Title: Mus musculus Large ribosomal subunit protein eL24 (Rpl24) [Q8BP67] (entries 1 to 281 of 562)

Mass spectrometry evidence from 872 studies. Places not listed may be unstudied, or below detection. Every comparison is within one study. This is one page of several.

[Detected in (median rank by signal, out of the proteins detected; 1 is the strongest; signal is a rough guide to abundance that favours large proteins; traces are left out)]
* pluripotent stem cells  no. 40 of 7000 (1 study)
* induced regulatory T cells  no. 49 of 3800 (1 study)
* reticulocytes  no. 49 of 2000 (1 study)
* hematopoietic progenitor cells  no. 96 of 6600 (1 study)
* Hepa 1-6 cells  no. 98 of 6100 (2 studies, 62 to 130)
* IMG microglial cells  no. 140 of 7700 (2 studies, 120 to 160)
* embryonic stem cells  no. 130 of 4900 (26 studies, middle half 80 to 220)
* tenocytes  no. 140 of 6200 (1 study)
* BMA3.1A7 cells  no. 140 of 5500 (1 study)
* thymus  no. 180 of 7800 (3 studies, 150 to 400)
* Paneth cells  no. 130 of 4600 (1 study)
* 3T3-L1 adipocytes  no. 110 of 3000 (1 study)
* CD8+ T cells  no. 160 of 6500 (15 studies, middle half 140 to 420)
* Paneth cells (Mus musculus with Salmonella enterica)  no. 140 of 4600 (1 study)
* Hoxb8 progenitor cells  no. 140 of 4800 (1 study)
* E0771 cells  no. 160 of 6000 (1 study)
* mini-oocytes  no. 160 of 6000 (1 study)
* KP-1 cells  no. 130 of 3600 (1 study)
* pancreas  no. 140 of 4000 (4 studies, 74 to 220)
* anterior presomitic mesoderm  no. 190 of 7500 (1 study)
* somites  no. 190 of 7500 (1 study)
* neuroblastoma tumor  no. 200 of 8200 (2 studies, 180 to 230)
* spinal cord macrophages  no. 210 of 8400 (1 study)
* spinal cord neural stem cells  no. 170 of 5400 (1 study)
* cardiac outflow tract  no. 190 of 6200 (1 study)
* lung adenocarcinoma cells  no. 180 of 5500 (1 study)
* cancer-associated fibroblasts  no. 180 of 5500 (1 study)
* hepatoma cells  no. 220 of 8600 (1 study)
* gastruloids  no. 170 of 5000 (1 study)
* MEF cells  no. 180 of 5100 (1 study)
* J774A.1 cells  no. 190 of 5900 (1 study)
* posterior presomitic mesoderm  no. 220 of 7400 (1 study)
* Hoxb8-derived macrophages  no. 180 of 5100 (2 studies, 180 to 190)
* Pfa1 cells  no. 170 of 4100 (1 study)
* primary myoblasts  no. 190 of 5000 (2 studies, 180 to 200)
* macrophages  no. 200 of 5500 (2 studies, 160 to 230)
* immortalized bone marrow-derived macrophages  no. 180 of 4400 (5 studies, 81 to 690)
* cytotoxic T cells  no. 230 of 6600 (5 studies, 180 to 300)
* calvarial osteoblasts  no. 200 of 4800 (1 study)
* Ba/F3 cells  no. 200 of 4900 (3 studies, 190 to 300)
* cortical projection neurons  no. 110 of 1400 (1 study)
* Pfa1 embryonic fibroblasts  no. 130 of 1900 (1 study)
* BV-2 cells  no. 230 of 6000 (5 studies, 210 to 490)
* submandibular gland  no. 180 of 3900 (1 study)
* small cell lung cancer cells  no. 220 of 5700 (1 study)
* activated B cells  no. 260 of 7800 (2 studies, 250 to 280)
* peritoneal macrophages  no. 250 of 6800 (1 study)
* lineage-negative bone marrow cells  no. 190 of 4000 (1 study)
* head  no. 240 of 5800 (1 study)
* CGR8 cells  no. 250 of 6000 (1 study)
* preCFU-E bone marrow progenitors  no. 220 of 4400 (1 study)
* preMegE bone marrow progenitors  no. 210 of 4200 (1 study)
* spinal cord stem cell cultures  no. 230 of 4900 (1 study)
* intestinal crypts  no. 200 of 3800 (2 studies, 76 to 330)
* peritoneal exudate cells  no. 230 of 4700 (1 study)
* cultured microglia  no. 280 of 7000 (1 study)
* blood progenitor cells  no. 310 of 8300 (1 study)
* stomach  no. 300 of 7700 (3 studies, 280 to 480)
* paw skin  no. 290 of 6900 (2 studies, 260 to 310)
* dorsal root ganglion  no. 310 of 7900 (3 studies, 260 to 1400)
* CLU177 cells  no. 230 of 4100 (1 study)
* AML12 cells  no. 230 of 4100 (3 studies, 130 to 370)
* pancreatic epithelial cells  no. 260 of 5400 (1 study)
* Neuro-2a cells  no. 260 of 5200 (4 studies, 160 to 340)
* embryonic fibroblasts  no. 250 of 4800 (26 studies, middle half 140 to 420)
* MC3T3 cells  no. 80 of 480 (1 study)
* pancreatic cancer organoids  no. 260 of 5100 (1 study)
* gastric epithelial cells  no. 240 of 4400 (1 study)
* γδT17 cells  no. 290 of 6100 (1 study)
* C2C12 myotubes  no. 230 of 3700 (4 studies, 110 to 820)
* mammary tumor cells  no. 200 of 2800 (2 studies, 100 to 290)
* LLC cells  no. 280 of 5500 (1 study)
* T-cell blasts  no. 240 of 4100 (1 study)
* RAW264.7 cells  no. 230 of 3800 (6 studies, 160 to 700)
* lymph node T cells  no. 320 of 7000 (1 study)
* pancreatic cancer cells  no. 320 of 7100 (1 study)
* C2C12 cells  no. 300 of 6100 (2 studies, 220 to 380)
* natural killer cells  no. 260 of 4600 (2 studies, 120 to 400)
* retinal progenitor cells  no. 270 of 4700 (1 study)
* lens  no. 220 of 3100 (2 studies, 160 to 280)
* liver-recruited macrophages  no. 270 of 4600 (1 study)
* T cells  no. 280 of 5100 (4 studies, 110 to 390)
* MIN6 cells  no. 300 of 5600 (2 studies)
* neural stem cells  no. 260 of 4000 (3 studies, 130 to 570)
* prostate  no. 230 of 3100 (2 studies, 220 to 230)
* B16-F10 cells  no. 360 of 7400 (1 study)
* NIH-3T3 cells  no. 270 of 4100 (10 studies, middle half 170 to 390)
* spleen  no. 340 of 6300 (12 studies, middle half 190 to 500)
* MutuDC cells  no. 340 of 6400 (1 study)
* muscle stem cells  no. 340 of 5900 (2 studies, 200 to 470)
* B16 cells  no. 330 of 5600 (1 study)
* pancreatic islets  no. 340 of 5500 (7 studies, 140 to 840)
* KPK cells  no. 280 of 3700 (1 study)
* splenic red pulp macrophages  no. 370 of 6400 (1 study)
* mIMCD-3 cells  no. 340 of 5100 (2 studies, 330 to 350)
* intestinal epithelial cells  no. 410 of 7300 (1 study)
* embryo  no. 360 of 5400 (2 studies, 180 to 540)
* fibroblasts  no. 400 of 6400 (2 studies, 340 to 460)
* marginal zone B cells  no. 360 of 4900 (1 study)
* splenic marginal zone B cells  no. 360 of 4900 (1 study)
* spermatogonia  no. 400 of 5900 (2 studies, 200 to 600)
* bone marrow-derived macrophages (Mus musculus with Mycobacterium avium)  no. 240 of 2100 (1 study)
* bone marrow-derived dendritic cells  no. 280 of 2900 (2 studies, 210 to 350)
* cortical neurons  no. 370 of 4900 (9 studies, middle half 290 to 890)
* bone marrow  no. 270 of 2600 (5 studies, 150 to 420)
* GT1-7 cells  no. 320 of 3700 (1 study)
* lung tumor-derived cells  no. 220 of 1800 (1 study)
* hippocampal neurons  no. 450 of 7300 (2 studies, 310 to 600)
* small intestine  no. 450 of 6900 (1 study)
* bEnd.3 cells  no. 390 of 5300 (2 studies, 280 to 510)
* primary neurons  no. 380 of 5000 (2 studies, 280 to 490)
* CD4+ T cells  no. 420 of 6100 (9 studies, middle half 360 to 810)
* colon epithelium (Mus musculus with Citrobacter rodentium)  no. 440 of 6300 (1 study)
* osteoclasts  no. 320 of 3400 (1 study)
* intestinal organoids  no. 370 of 4600 (3 studies, 330 to 640)
* embryonic cerebral cortex  no. 430 of 6200 (2 studies, 430 to 440)
* RAW264.7 cells (Mus musculus with Streptococcus suis)  no. 290 of 2800 (1 study)
* fetal liver HSPCs  no. 340 of 3800 (1 study)
* cecal submucosal edema  no. 260 of 2100 (1 study)
* colonic mucus  no. 220 of 1500 (1 study)
* granulosa cells  no. 330 of 3200 (1 study)
* large intestine  no. 500 of 7300 (1 study)
* Hoxb8-FL cells  no. 300 of 2600 (1 study)
* Y1 cells  no. 340 of 3400 (1 study)
* Th17 cells  no. 400 of 4600 (2 studies, 200 to 600)
* colon (Mus musculus with Citrobacter rodentium)  no. 410 of 4700 (1 study)
* sublingual gland  no. 370 of 3900 (1 study)
* reprogrammed hepatocytes  no. 370 of 3800 (1 study)
* NSC-34 cells  no. 490 of 6300 (1 study)
* RIL-175 cells  no. 270 of 1900 (1 study)
* LSK hematopoietic stem and progenitor cells  no. 240 of 1500 (1 study)
* jejunum  no. 420 of 4500 (4 studies, 260 to 590)
* thoracic aorta  no. 560 of 7900 (1 study)
* MPC3 cells  no. 320 of 2500 (1 study)
* bone marrow pro/pre-B cells  no. 410 of 4200 (1 study)
* immortalized macrophages  no. 370 of 3400 (2 studies, 210 to 530)
* blastocyst  no. 410 of 4200 (5 studies, 170 to 1200)
* Hoxb8-derived neutrophils  no. 400 of 3900 (1 study)
* forepaw  no. 380 of 3500 (1 study)
* C2C12 myoblasts  no. 270 of 1700 (1 study)
* small intestine epithelium  no. 430 of 4200 (2 studies, 320 to 540)
* tail tendon  no. 320 of 2300 (1 study)
* periodontal ligament  no. 150 of 500 (1 study)
* glomeruli  no. 680 of 9700 (1 study)
* calvaria  no. 470 of 4600 (1 study)
* cultured hippocampal neurons  no. 460 of 4400 (1 study)
* microglia  no. 520 of 5600 (10 studies, middle half 310 to 1700)
* leukemia stem cells  no. 550 of 6100 (2 studies, 220 to 880)
* bone marrow-derived dendritic cells (Mus musculus with Murine coronavirus)  no. 360 of 2600 (1 study)
* LM3 cells  no. 540 of 5800 (1 study)
* N9 microglia  no. 570 of 6300 (1 study)
* skin  no. 370 of 2600 (4 studies, 120 to 970)
* blood basophils  no. 440 of 3700 (1 study)
* colon  no. 420 of 3300 (12 studies, middle half 360 to 490)
* back skin  no. 440 of 3600 (1 study)
* intestinal crypt (Paneth cell-enriched)  no. 230 of 1000 (1 study)
* alveolar macrophages  no. 470 of 4000 (1 study)
* naive CD8+ T cells  no. 510 of 4700 (2 studies, 470 to 550)
* CT26 cells  no. 340 of 2100 (1 study)
* gonadal adipose tissue  no. 600 of 6400 (1 study)
* B cells  no. 590 of 6000 (3 studies, 370 to 3300)
* proximal colon  no. 590 of 5900 (1 study)
* adipose tissue  no. 620 of 6500 (1 study)
* liver  no. 530 of 4800 (91 studies, middle half 390 to 800)
* distal colon  no. 600 of 6000 (1 study)
* kidney medullary cells  no. 500 of 4200 (1 study)
* gonadal white adipocytes  no. 720 of 7600 (1 study)
* spleen B cells  no. 630 of 5900 (2 studies, 620 to 640)
* cortical astrocytes  no. 670 of 6500 (1 study)
* kidney glomerulus  no. 770 of 8800 (1 study)
* ileum  no. 500 of 3600 (2 studies, 480 to 520)
* left atrium  no. 610 of 5300 (2 studies, 330 to 890)
* muscle satellite cells  no. 440 of 2700 (1 study)
* AML cells  no. 630 of 5600 (1 study)
* neural progenitor cells  no. 410 of 2400 (3 studies, 180 to 440)
* neocortex  no. 610 of 5100 (1 study)
* pre-B cells  no. 470 of 3000 (2 studies, 350 to 590)
* inhibitory forebrain neurons  no. 540 of 3800 (1 study)
* glomerulus  no. 580 of 4200 (5 studies, 110 to 1600)
* right atrium  no. 670 of 5500 (2 studies, 320 to 1000)
* brain endothelial cells  no. 550 of 3700 (6 studies, 300 to 1900)
* midbrain  no. 650 of 5100 (1 study)
* pulmonary artery smooth muscle cells  no. 430 of 2200 (1 study)
* bone marrow stromal cells  no. 260 of 800 (1 study)
* pelvis  no. 740 of 6100 (1 study)
* spermatocytes  no. 790 of 7000 (1 study)
* mast cells  no. 780 of 6600 (1 study)
* circle of Willis  no. 610 of 4000 (1 study)
* left ventricle  no. 660 of 4700 (6 studies, 400 to 970)
* lens fiber cells  no. 470 of 2300 (1 study)
* extensor digitorum longus muscle  no. 570 of 3400 (2 studies, 460 to 680)
* bone marrow monocytes  no. 630 of 4100 (1 study)
* Purkinje cells  no. 500 of 2600 (1 study)
* cerebellum  no. 670 of 4500 (10 studies, middle half 380 to 780)
* embryonic heart ventricle  no. 220 of 500 (1 study)
* NCU10K cells  no. 610 of 3600 (1 study)
* colon epithelial cells  no. 700 of 4700 (5 studies, 400 to 1600)
* retina  no. 680 of 4500 (12 studies, middle half 510 to 770)
* cecum  no. 660 of 4200 (1 study)
* humerus  no. 160 of 240 (1 study)
* lymph node fibroblastic reticular cells  no. 540 of 2800 (1 study)
* hepatocellular carcinoma tumor  no. 350 of 1100 (1 study)
* lung tumor  no. 750 of 5000 (2 studies, 740 to 750)
* aortic root  no. 520 of 2400 (1 study)
* right ventricle  no. 730 of 4800 (4 studies, 370 to 1000)
* blood myeloid cells  no. 820 of 6000 (1 study)
* hippocampal CA pyramidal cell layer  no. 650 of 3800 (1 study)
* MII oocytes  no. 760 of 5200 (3 studies, 710 to 1100)
* round spermatids  no. 830 of 6100 (2 studies, 680 to 980)
* embryo head  no. 910 of 7400 (1 study)
* hepatocytes  no. 770 of 5300 (4 studies, 280 to 1100)
* bone marrow-derived macrophages  no. 640 of 3600 (13 studies, middle half 290 to 770)
* lung  no. 760 of 5000 (19 studies, middle half 600 to 1100)
* primary hepatocytes  no. 750 of 4900 (2 studies, 310 to 1200)
* pericytes  no. 760 of 5000 (1 study)
* full-grown oocytes  no. 610 of 3200 (2 studies, 440 to 780)
* spinal cord  no. 620 of 3300 (5 studies, 300 to 1800)
* forebrain excitatory neurons  no. 740 of 4700 (1 study)
* preosteoclasts  no. 820 of 5600 (1 study)
* late 1-cell embryo  no. 800 of 5200 (2 studies, 580 to 1000)
* brown adipose tissue  no. 730 of 4300 (11 studies, middle half 630 to 1000)
* kidney  no. 800 of 5100 (23 studies, middle half 660 to 1400)
* ear dermis  no. 500 of 2000 (1 study)
* cerebral microvessels  no. 540 of 2300 (1 study)
* bone marrow myeloid cells  no. 200 of 300 (1 study)
* intestinal dendritic cells  no. 280 of 580 (1 study)
* muscle-tendon junction  no. 690 of 3400 (1 study)
* morula  no. 580 of 2400 (4 studies, 370 to 2000)
* forearm bone  no. 950 of 6400 (1 study)
* cornea  no. 400 of 1100 (1 study)
* hippocampal slice culture  no. 510 of 1800 (1 study)
* liver sinusoidal endothelial cells  no. 990 of 6500 (1 study)
* dentate gyrus  no. 760 of 3800 (2 studies, 700 to 820)
* flexor digitorum brevis muscle  no. 500 of 1700 (1 study)
* colon crypt stem cells  no. 500 of 1600 (1 study)
* neural retina  no. 990 of 6200 (2 studies, 320 to 1700)
* alveolar type 2 cells  no. 770 of 3700 (1 study)
* ileum (Mus musculus with Schistosoma mansoni)  no. 410 of 1100 (1 study)
* aorta  no. 800 of 4000 (4 studies, 620 to 2400)
* tibialis anterior muscle  no. 640 of 2500 (2 studies, 320 to 950)
* peritoneal mast cells  no. 880 of 4700 (1 study)
* cardiac endothelial cells  no. 600 of 2100 (1 study)
* frontal cortex  no. 850 of 4200 (3 studies, 720 to 870)
* intestinal villus  no. 420 of 1000 (1 study)
* splenic CD4+ T cells  no. 540 of 1700 (1 study)
* intestine  no. 1000 of 6000 (4 studies, 410 to 1600)
* nucleus pulposus  no. 860 of 4300 (1 study)
* heart  no. 820 of 3900 (31 studies, middle half 570 to 1300)
* kidney tubules  no. 1000 of 6100 (2 studies, 940 to 1100)
* glomerular endothelial cells  no. 840 of 4000 (1 study)
* 8-cell embryo  no. 650 of 2400 (3 studies, 480 to 890)
* oocytes  no. 610 of 2000 (7 studies, 450 to 1000)
* subcutaneous white adipose tissue  no. 1100 of 6100 (3 studies, 1000 to 1800)
* skeletal muscle  no. 770 of 3300 (13 studies, middle half 460 to 790)
* iKras PDAC cells  no. 960 of 5100 (1 study)
* colon absorptive progenitor cells  no. 550 of 1600 (1 study)
* lung endothelial cells  no. 410 of 900 (1 study)
* mesangial cells  no. 800 of 3500 (1 study)
* cardiomyocytes  no. 580 of 1800 (3 studies, 500 to 660)
* heart endothelial cells  no. 390 of 820 (1 study)
* TtT/GF cells  no. 610 of 2000 (1 study)
* bone marrow neutrophils  no. 880 of 4000 (3 studies, 500 to 1000)
* ovary  no. 1200 of 6900 (2 studies)
* femur  no. 860 of 3700 (2 studies, 810 to 910)
* hematopoietic stem cells  no. 550 of 1500 (3 studies, 280 to 820)
* diaphragm  no. 1100 of 6100 (1 study)
* dentate gyrus granule cell layer  no. 870 of 3700 (1 study)
* heart left ventricle  no. 920 of 4200 (5 studies, 490 to 1200)
* late 2-cell embryo  no. 1000 of 5200 (2 studies, 850 to 1200)
* soleus muscle  no. 960 of 4500 (6 studies, 510 to 1600)
* MH22a cells  no. 1100 of 6300 (1 study)
* gastrocnemius muscle  no. 840 of 3400 (5 studies, 480 to 1200)
* muscle  no. 850 of 3500 (2 studies, 710 to 1000)
* abscess interface (Mus musculus with Staphylococcus aureus)  no. 680 of 2200 (1 study)
* sciatic nerve  no. 1200 of 6700 (4 studies, 780 to 2500)
* lung fibroblasts  no. 1200 of 7100 (1 study)
* ML-1 cells  no. 1200 of 7000 (1 study)
* striatum  no. 1100 of 5100 (9 studies, middle half 730 to 1500)
* forebrain  no. 1300 of 7600 (1 study)
* olfactory bulb  no. 900 of 3600 (3 studies, 600 to 1100)
* EpH4 cells  no. 630 of 1800 (1 study)